## Drosophila melanogaster Yp2 – Vitellogenin-2 [P02844]

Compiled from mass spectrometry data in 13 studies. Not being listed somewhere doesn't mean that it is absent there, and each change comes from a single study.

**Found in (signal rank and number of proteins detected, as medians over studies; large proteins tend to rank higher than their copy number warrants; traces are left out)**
• preblastoderm embryo extract | rank 3 of 2500 (1 study)
• embryo | rank 3 of 1600 (1 study)
• whole body | rank 8 of 1600 (2 studies, 8 to 9)
• female reproductive tract | rank 360 of 1700 (1 study)
• head | rank 1000 of 3200 (2 studies, 44 to 1900)
• prepupa | rank 3500 of 6900 (1 study)

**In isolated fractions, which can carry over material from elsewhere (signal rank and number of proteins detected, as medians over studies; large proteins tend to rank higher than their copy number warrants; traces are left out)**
• brain, mitochondria | rank 160 of 2000 (1 study)
• embryo, nuclear matrix | rank 170 of 1300 (1 study)

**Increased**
• P. entomophila infection (16 h) vs uninfected [dissected guts of adult female Drosophila melanogaster]: 1.9× (n=5)
• salm knockdown vs wild type [indirect flight muscles of adult Drosophila melanogaster]: 4.4× (n=2)

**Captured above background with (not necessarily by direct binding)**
• GFP-Aub pull-down in oskar mutant embryos vs GFP alone [anti-GFP pull-downs from 0-2 h Drosophila melanogaster embryos expressing cytoplasmic GFP]: 3.1× (n=4)

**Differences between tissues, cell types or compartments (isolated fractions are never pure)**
• jump muscle vs flight muscle [Drosophila melanogaster]: 1.4× higher (n=2)